== Gallus gallus SETD2, Histone-lysine N-methyltransferase ==

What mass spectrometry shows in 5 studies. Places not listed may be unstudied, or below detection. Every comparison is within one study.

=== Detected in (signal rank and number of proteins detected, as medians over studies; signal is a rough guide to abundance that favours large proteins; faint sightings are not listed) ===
- midbrain	#2900 of 5800 (1 study)
- DT40 cells	#3300 of 6100 (1 study)
- bursa of Fabricius (Gallus gallus with Reticuloendotheliosis virus)	#3800 of 5600 (1 study)

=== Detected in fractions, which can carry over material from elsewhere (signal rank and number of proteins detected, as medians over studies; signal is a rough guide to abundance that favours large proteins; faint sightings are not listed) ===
- DT40 cells, chromatin	#1500 of 5700 (1 study)

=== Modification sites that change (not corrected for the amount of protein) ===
- S115 phosphorylation (A0A3Q3AH13): diapause (cold storage at 16 °C for about a week) vs fresh, in chicken embryos (blastoderm): 1.4-fold lower (n=3)
- S115 phosphorylation (A0A3Q3AH13): 4 h incubation at 37.8 °C vs diapause, in chicken embryos (blastoderm): 1.5-fold higher (n=3)
- S2080 phosphorylation (A0A3Q3AH13): diapause (cold storage at 16 °C for about a week) vs fresh, in chicken embryos (blastoderm): 1.3-fold higher (n=3)
- S307 phosphorylation (A0A3Q3AH13): cold storage at 16 °C for 1 day vs fresh, in chicken embryos (blastoderm): 1.7-fold lower (n=3)
- S307 phosphorylation (A0A3Q3AH13): diapause (cold storage at 16 °C for about a week) vs fresh, in chicken embryos (blastoderm): 1.6-fold lower (n=3)
- S307 phosphorylation (A0A3Q3AH13): 4 h incubation at 37.8 °C vs diapause, in chicken embryos (blastoderm): 1.7-fold higher (n=3)
- S518 phosphorylation (A0A3Q3AH13): 4 h incubation at 37.8 °C vs diapause, in chicken embryos (blastoderm): 1.3-fold higher (n=3)